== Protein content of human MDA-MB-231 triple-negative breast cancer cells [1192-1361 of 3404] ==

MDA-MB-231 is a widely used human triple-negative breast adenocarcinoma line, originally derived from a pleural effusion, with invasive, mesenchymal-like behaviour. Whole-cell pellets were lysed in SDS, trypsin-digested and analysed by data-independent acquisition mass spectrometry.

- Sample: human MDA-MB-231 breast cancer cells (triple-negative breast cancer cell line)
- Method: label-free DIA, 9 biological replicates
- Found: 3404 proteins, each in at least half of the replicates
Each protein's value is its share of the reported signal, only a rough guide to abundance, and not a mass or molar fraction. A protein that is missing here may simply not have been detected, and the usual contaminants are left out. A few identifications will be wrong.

Rank,Symbol,Name,Share (%)
1192,ADAR,Double-stranded RNA-specific adenosine deaminase,0.012
1193,MANF,Mesencephalic astrocyte-derived neurotrophic factor,0.012
1194,DBNL,Drebrin-like protein,0.012
1195,APOE,Apolipoprotein E,0.012
1196,ASNS,Asparagine synthetase [glutamine-hydrolyzing],0.012
1197,PMVK,Phosphomevalonate kinase,0.012
1198,STUB1,E3 ubiquitin-protein ligase CHIP,0.012
1199,C11orf68,UPF0696 protein C11orf68,0.012
1200,PPIH,Peptidyl-prolyl cis-trans isomerase H,0.012
1201,PIN1,Peptidyl-prolyl cis-trans isomerase NIMA-interacting 1,0.012
1202,SLC7A5,Large neutral amino acids transporter small subunit 1,0.012
1203,SEC13,Protein SEC13 homolog,0.012
1204,DNAJC7,DnaJ homolog subfamily C member 7,0.012
1205,GFUS,GDP-L-fucose synthase,0.012
1206,CDCP1,CUB domain-containing protein 1,0.012
1207,IGF2BP3,Insulin-like growth factor 2 mRNA-binding protein 3,0.012
1208,PBDC1,Protein PBDC1,0.012
1209,SLC25A10,Mitochondrial dicarboxylate carrier,0.012
1210,PTGR1,Prostaglandin reductase 1,0.012
1211,AAAS,Aladin,0.012
1212,TRMT5,tRNA (guanine(37)-N(1))-methyltransferase,0.012
1213,FLII,Protein flightless-1 homolog,0.012
1214,ALDH3A2,Aldehyde dehydrogenase family 3 member A2,0.012
1215,TYMS,Thymidylate synthase,0.012
1216,STX7,Syntaxin-7,0.012
1217,PFDN1,Prefoldin subunit 1,0.011
1218,UBE2E3,Ubiquitin-conjugating enzyme E2 E3,0.011
1219,RNMT,mRNA cap guanine-N(7) methyltransferase,0.011
1220,TIMM13,Mitochondrial import inner membrane translocase subunit Tim13,0.011
1221,NUP155,Nuclear pore complex protein Nup155,0.011
1222,SNRPGP15/SNRPG,Putative small nuclear ribonucleoprotein G-like protein 15,0.011
1223,HADHB,"Trifunctional enzyme subunit beta, mitochondrial",0.011
1224,MRE11,Double-strand break repair protein MRE11,0.011
1225,EIF3J,Eukaryotic translation initiation factor 3 subunit J,0.011
1226,TAF15,TATA-binding protein-associated factor 2N,0.011
1227,ADD1,Alpha-adducin,0.011
1228,NNMT,Nicotinamide N-methyltransferase,0.011
1229,SLIRP,"SRA stem-loop-interacting RNA-binding protein, mitochondrial",0.011
1230,U2SURP,U2 snRNP-associated SURP motif-containing protein,0.011
1231,ALCAM,CD166 antigen,0.011
1232,VAMP7,Vesicle-associated membrane protein 7,0.011
1233,ZC3H14,Zinc finger CCCH domain-containing protein 14,0.011
1234,RTCA,RNA 3'-terminal phosphate cyclase,0.011
1235,TRMT112,Multifunctional methyltransferase subunit TRM112-like protein,0.011
1236,AIFM1,"Apoptosis-inducing factor 1, mitochondrial",0.011
1237,CPD,Carboxypeptidase D,0.011
1238,SNRPE,Small nuclear ribonucleoprotein E,0.011
1239,GALK1,Galactokinase,0.011
1240,ATP5PD,"ATP synthase peripheral stalk subunit d, mitochondrial",0.011
1241,SEC31A,Protein transport protein Sec31A,0.011
1242,SCAMP1,Secretory carrier-associated membrane protein 1,0.011
1243,TPP2,Tripeptidyl-peptidase 2,0.011
1244,HNRNPH2,Heterogeneous nuclear ribonucleoprotein H2,0.011
1245,GLB1,Beta-galactosidase,0.011
1246,PPP5C,Serine/threonine-protein phosphatase 5,0.011
1247,BCAM,Basal cell adhesion molecule,0.011
1248,UACA,Uveal autoantigen with coiled-coil domains and ankyrin repeats,0.011
1249,AKT2,RAC-beta serine/threonine-protein kinase,0.011
1250,ATP6V1A,V-type proton ATPase catalytic subunit A,0.011
1251,TCEA1,Transcription elongation factor A protein 1,0.011
1252,CCDC6,Coiled-coil domain-containing protein 6,0.011
1253,AAMDC,Mth938 domain-containing protein,0.011
1254,MCAM,Cell surface glycoprotein MUC18,0.011
1255,ACADM,"Medium-chain specific acyl-CoA dehydrogenase, mitochondrial",0.011
1256,ATP6V0D1,V-type proton ATPase subunit d 1,0.011
1257,HMGN1,Non-histone chromosomal protein HMG-14,0.011
1258,LUC7L2,Putative RNA-binding protein Luc7-like 2,0.011
1259,NXF1,Nuclear RNA export factor 1,0.011
1260,HTATSF1,17S U2 SnRNP complex component HTATSF1,0.011
1261,SMC2,Structural maintenance of chromosomes protein 2,0.011
1262,DECR1,"2,4-dienoyl-CoA reductase [(3E)-enoyl-CoA-producing], mitochondrial",0.011
1263,HNRNPUL1,Heterogeneous nuclear ribonucleoprotein U-like protein 1,0.011
1264,HPSE,Heparanase,0.011
1265,ARHGAP17,Rho GTPase-activating protein 17,0.011
1266,DIAPH1,Protein diaphanous homolog 1,0.011
1267,SCYL1,N-terminal kinase-like protein,0.011
1268,ATP5PO,"ATP synthase peripheral stalk subunit OSCP, mitochondrial",0.011
1269,GMPPB,Mannose-1-phosphate guanylyltransferase catalytic subunit beta,0.011
1270,GLS,"Glutaminase kidney isoform, mitochondrial",0.011
1271,MCM2,DNA replication licensing factor MCM2,0.011
1272,CYRIB,CYFIP-related Rac1 interactor B,0.011
1273,TMOD3,Tropomodulin-3,0.011
1274,CCAR2,Cell cycle and apoptosis regulator protein 2,0.011
1275,PALM2AKAP2,PALM2-AKAP2 fusion protein,0.011
1276,VAMP3,Vesicle-associated membrane protein 3,0.011
1277,SRM,Spermidine synthase,0.011
1278,SH3GLB1,Endophilin-B1,0.011
1279,ICAM1,Intercellular adhesion molecule 1,0.011
1280,UBQLN1,Ubiquilin-1,0.011
1281,ATP5IF1,"ATPase inhibitor, mitochondrial",0.011
1282,ETFA,"Electron transfer flavoprotein subunit alpha, mitochondrial",0.011
1283,GNAS,Guanine nucleotide-binding protein G(s) subunit alpha isoforms XLas,0.011
1284,NHERF2,Na(+)/H(+) exchange regulatory cofactor NHE-RF2,0.011
1285,TOMM34,Mitochondrial import receptor subunit TOM34,0.011
1286,TCERG1,Transcription elongation regulator 1,0.011
1287,COPS8,COP9 signalosome complex subunit 8,0.011
1288,ERGIC3,Endoplasmic reticulum-Golgi intermediate compartment protein 3,0.011
1289,YAP1,Transcriptional coactivator YAP1,0.011
1290,GBA1,Lysosomal acid glucosylceramidase,0.011
1291,ETF1,Eukaryotic peptide chain release factor subunit 1,0.011
1292,DUSP3,Dual specificity protein phosphatase 3,0.011
1293,XPO1,Exportin-1,0.011
1294,TMCO1,Calcium load-activated calcium channel,0.011
1295,ARPC5L,Actin-related protein 2/3 complex subunit 5-like protein,0.011
1296,ACOT9,"Acyl-coenzyme A thioesterase 9, mitochondrial",0.011
1297,ACP1,Low molecular weight phosphotyrosine protein phosphatase,0.011
1298,DDX6,Probable ATP-dependent RNA helicase DDX6,0.011
1299,OXSR1,Serine/threonine-protein kinase OSR1,0.011
1300,TIMM10,Mitochondrial import inner membrane translocase subunit Tim10,0.011
1301,SAMHD1,Deoxynucleoside triphosphate triphosphohydrolase SAMHD1,0.011
1302,UBR4,E3 ubiquitin-protein ligase UBR4,0.011
1303,SEC23A,Protein transport protein Sec23A,0.011
1304,CTBP1,C-terminal-binding protein 1,0.011
1305,DCTPP1,dCTP pyrophosphatase 1,0.011
1306,UPF1,Regulator of nonsense transcripts 1,0.01
1307,GPD2,"Glycerol-3-phosphate dehydrogenase, mitochondrial",0.01
1308,MTA2,Metastasis-associated protein MTA2,0.01
1309,SLC43A3,Equilibrative nucleobase transporter 1,0.01
1310,ITGA6,Integrin alpha-6,0.01
1311,KCTD12,BTB/POZ domain-containing protein KCTD12,0.01
1312,WARS1,"Tryptophan--tRNA ligase, cytoplasmic",0.01
1313,ARHGAP1,Rho GTPase-activating protein 1,0.01
1314,RAB3GAP1,Rab3 GTPase-activating protein catalytic subunit,0.01
1315,TIMM44,Mitochondrial import inner membrane translocase subunit TIM44,0.01
1316,DNAJA1,DnaJ homolog subfamily A member 1,0.01
1317,PIN4,Peptidyl-prolyl cis-trans isomerase NIMA-interacting 4,0.01
1318,DNMT1,DNA (cytosine-5)-methyltransferase 1,0.01
1319,NIT2,Omega-amidase NIT2,0.01
1320,LSM2,U6 snRNA-associated Sm-like protein LSm2,0.01
1321,BOLA2,BolA-like protein 2,0.01
1322,INF2,Inverted formin-2,0.01
1323,GORASP2,Golgi reassembly-stacking protein 2,0.01
1324,NUDCD1,NudC domain-containing protein 1,0.01
1325,NCBP2,Nuclear cap-binding protein subunit 2,0.01
1326,TMEM30A,Cell cycle control protein 50A,0.01
1327,TUBB2A,Tubulin beta-2A chain,0.01
1328,THRAP3,Thyroid hormone receptor-associated protein 3,0.01
1329,DFFA,DNA fragmentation factor subunit alpha,0.01
1330,SF3A2,Splicing factor 3A subunit 2,0.01
1331,EIF4A2,Eukaryotic initiation factor 4A-II,0.01
1332,RAB35,Ras-related protein Rab-35,0.01
1333,ERBIN,Erbin,0.01
1334,ARAF,Serine/threonine-protein kinase A-Raf,0.01
1335,COPS4,COP9 signalosome complex subunit 4,0.01
1336,ATP1B3,Sodium/potassium-transporting ATPase subunit beta-3,0.01
1337,PTGES,Prostaglandin E synthase,0.01
1338,UROD,Uroporphyrinogen decarboxylase,0.01
1339,RNPEP,Aminopeptidase B,0.01
1340,TM9SF3,Transmembrane 9 superfamily member 3,0.01
1341,PPP3CA,Protein phosphatase 3 catalytic subunit alpha,0.01
1342,UQCRC2,"Cytochrome b-c1 complex subunit 2, mitochondrial",0.01
1343,SRRT,Serrate RNA effector molecule homolog,0.01
1344,ARL3,ADP-ribosylation factor-like protein 3,0.01
1345,PDCD6,Programmed cell death protein 6,0.01
1346,ENSA,Alpha-endosulfine,0.01
1347,TJP2,Tight junction protein 2,0.01
1348,EEF1E1,Eukaryotic translation elongation factor 1 epsilon-1,0.01
1349,HGS,Hepatocyte growth factor-regulated tyrosine kinase substrate,0.01
1350,UBE2Z,Ubiquitin-conjugating enzyme E2 Z,0.01
1351,TECR,Very-long-chain enoyl-CoA reductase,0.01
1352,P4HA1,Prolyl 4-hydroxylase subunit alpha-1,0.01
1353,AARS1,"Alanine--tRNA ligase, cytoplasmic",0.01
1354,ZC3H15,Zinc finger CCCH domain-containing protein 15,0.01
1355,RCC2,Protein RCC2,0.0099
1356,SEC62,Translocation protein SEC62,0.0099
1357,LIN7C,Protein lin-7 homolog C,0.0099
1358,ACSL3,Fatty acid CoA ligase Acsl3,0.0099
1359,MRPL12,Large ribosomal subunit protein bL12m,0.0099
1360,FLOT1,Flotillin-1,0.0099
1361,SMC4,Structural maintenance of chromosomes protein 4,0.0099